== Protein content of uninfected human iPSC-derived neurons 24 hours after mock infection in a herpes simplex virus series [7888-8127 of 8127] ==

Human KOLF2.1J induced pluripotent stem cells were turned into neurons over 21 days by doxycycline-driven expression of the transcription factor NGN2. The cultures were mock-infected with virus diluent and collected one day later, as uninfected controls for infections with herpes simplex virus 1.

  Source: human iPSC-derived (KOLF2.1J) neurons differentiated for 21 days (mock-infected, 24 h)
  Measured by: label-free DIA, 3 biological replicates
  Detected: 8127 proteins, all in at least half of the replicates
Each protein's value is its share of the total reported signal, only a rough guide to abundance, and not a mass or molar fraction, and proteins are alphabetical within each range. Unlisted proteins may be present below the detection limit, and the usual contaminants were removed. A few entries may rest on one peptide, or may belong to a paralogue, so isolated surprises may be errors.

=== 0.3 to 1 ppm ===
  ADAMTS10
  ADGRA3
  AIFM2
  AKAP5
  ANAPC11
  ANLN
  ARHGAP9
  ARHGEF25
  ARK2N
  ATN1
  ATXN1
  ATXN1L
  B3GNTL1
  BICRA
  BOLA1
  C16orf87
  C1GALT1
  C1QL4
  C2orf72
  CACNA1D/CACNA1F/CACNA1S/…
  CASP2
  CASTOR1
  CCDC85C
  CCDC91
  CCNDBP1
  CDIN1
  CDKN2AIPNL
  CENPK
  COA5
  COL4A2
  CRELD2
  CSMD1
  CTNNA3
  CTNNAL1
  DEPTOR
  DIXDC1
  DLL1
  DMAC1
  DNAJA4
  DNASE1L1
  DTX2
  DUSP14
  ELF2
  EMB
  ENOSF1
  EPCAM
  ERI1
  FAM200A
  FAM204A
  FAM219B
  FBXL7
  FBXO28
  FEM1C
  FGD5
  FNDC3B
  FOXJ3
  FRMPD3
  FRS2/FRS3
  GALNT7
  GFPT2
  GINS1
  GINS4
  GLCE
  GNG7
  GOLM2
  GPATCH2
  GPC3
  GPLD1
  GPRIN2
  HCFC2
  HOXA1
  HPDL
  HSP90AA5P
  IBTK
  ICE2
  IFI27L2
  INAFM2
  IPMK
  IRS1
  ISY1
  KAT2B
  KBTBD8
  KCNJ4/KCNJ12/KCNJ18
  KCNK10
  KCNT1
  KIF18B
  LIN9
  LOXL2
  MAP3K1
  MAP3K2
  MARCHF9
  MDGA2
  MED13L
  MEIS2
  MELTF
  METRNL
  MEX3C
  MID2
  MIER3
  MMS22L
  MTRR
  MYORG
  MYT1L
  NAT8L
  NFKB2
  NKAPD1
  NOL3
  NOSTRIN
  NPTXR
  NSL1
  NTAN1
  NUDT6
  OPLAH
  PEX12
  PHC3
  PHF20
  PHF21B
  PHLPP1
  PLD2
  POLR1H
  POM121
  POP5
  POU3F1
  PRR14
  PRR5
  PTER
  PWWP2B
  RAB20
  RAI2
  RAPGEFL1
  RASGRF2
  REXO1
  RGPD2/RGPD1
  RHOBTB1/RHOBTB2
  RMDN2
  RNASEH1
  RNF145
  RNF169
  RNLS
  RRP36
  RTEL1
  RYR2
  SALL3/SALL1
  SCAF11
  SHISA7
  SLC35D2
  SMAD5
  SMIM13
  SNX32
  SOCS2
  SP3
  SPAG1
  SRFBP1
  SSBP4
  STARD4
  STON1
  STRIP2
  TENT2
  TFPT
  TLCD1
  TM7SF3
  TMEM208
  TNRC6A
  TP53INP2
  TPCN1
  TPK1
  TRERF1
  TRIM41
  TRMT2B
  TTC12
  UBN1
  UNC79
  UPF3A
  VSTM4
  WTIP
  ZBED4
  ZBTB18
  ZBTB21
  ZCCHC10
  ZDHHC8
  ZFHX3
  ZMAT4
  ZNF106
  ZNF134
  ZNF142
  ZNF235/ZNF697
  ZNF260
  ZNF33A
  ZNF420
  ZNF432
  ZNF436
  ZNF521
  ZNF540
  ZNF543
  ZNF593
  ZNF625
  ZNF655
  ZNF691
  ZNF71
  ZNF740
  ZNF770
  ZNF773/ZNF419
  ZNF778/ZNF121/ZNF354B
  ZNF853

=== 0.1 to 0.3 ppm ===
  ACER3
  BLOC1S3
  BMPER
  BOLA3
  FBXW4
  FUT4
  GRIK4
  GRIK5
  GTF3A
  H1-6
  JAG1
  KCTD13
  KICS2
  KIF20A
  LFNG
  MEGF6
  PHACTR2
  PRDM4
  PSTPIP2
  RARA
  RNF138
  SETDB2
  SHQ1
  SIKE1
  SPNS2
  SPRED1
  SSR2
  UBXN8
  UNC93B1
  USP1
  ZBTB17
  ZNF205
  ZNF616
  ZNF649

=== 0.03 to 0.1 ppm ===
  KIAA0232
  ZBTB45